Title: Inositolphosphotransferase 1 (IPT1), Saccharomyces cerevisiae [P38954]

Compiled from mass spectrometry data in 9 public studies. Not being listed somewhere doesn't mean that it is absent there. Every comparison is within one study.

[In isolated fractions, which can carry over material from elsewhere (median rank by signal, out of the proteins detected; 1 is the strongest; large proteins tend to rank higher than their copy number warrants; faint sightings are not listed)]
- cultured cells, 24,000 g pellet — rank 820 of 3400 (1 study)
- cultured cells, 12,000 g pellet — rank 1000 of 3600 (1 study)

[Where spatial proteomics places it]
- Golgi apparatus — yeast cells

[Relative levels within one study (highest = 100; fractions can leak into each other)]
- fractions of cultured cells: 24,000 g pellet 100, 12,000 g pellet 88, 78,000 g pellet 29, 6,000 g pellet 28, down to 3,000 g pellet 12

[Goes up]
- vps1 deletion vs wild type — vacuoles isolated from Saccharomyces cerevisiae cells — 2.4× (n=3)

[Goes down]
- 2 h glycerol at 37°C vs glucose, wild type — Saccharomyces cerevisiae BY4741 cells — 6× (n=4)
- desiccated and rehydrated soluble fraction vs total lysate — clarified lysate of Saccharomyces cerevisiae BY4742 cells from log-phase culture — 2.4× (n=3)

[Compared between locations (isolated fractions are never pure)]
- Elo3-isolated ER membranes vs whole cell lysate — Saccharomyces cerevisiae cells expressing Elo3 bait grown in SCD complete medium — 9.8× higher (n=3)
- Rtn1-isolated ER membranes vs whole cell lysate — Saccharomyces cerevisiae cells expressing Rtn1 bait grown in SCD complete medium — 9.6× higher (n=3)

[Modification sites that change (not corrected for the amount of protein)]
- S380 phosphorylation (P38954): heat shock vs exponential growth, both untreated — Saccharomyces cerevisiae cells grown in SD medium — 5.9× higher (n=3)
- S380 phosphorylation (P38954): nitrogen starvation vs exponential growth, wild type — Saccharomyces cerevisiae wild-type cells grown in synthetic dextrose complete medium — 2× higher (n=6)
- S382 phosphorylation (P38954): nitrogen starvation vs exponential growth, wild type — Saccharomyces cerevisiae wild-type cells grown in synthetic dextrose complete medium — 1.6× higher (n=6)
- S388 phosphorylation (P38954): nitrogen starvation vs exponential growth, wild type — Saccharomyces cerevisiae wild-type cells grown in synthetic dextrose complete medium — 1.7× higher (n=6)
- S389 phosphorylation (P38954): nitrogen starvation vs exponential growth, wild type — Saccharomyces cerevisiae wild-type cells grown in synthetic dextrose complete medium — 1.9× higher (n=6)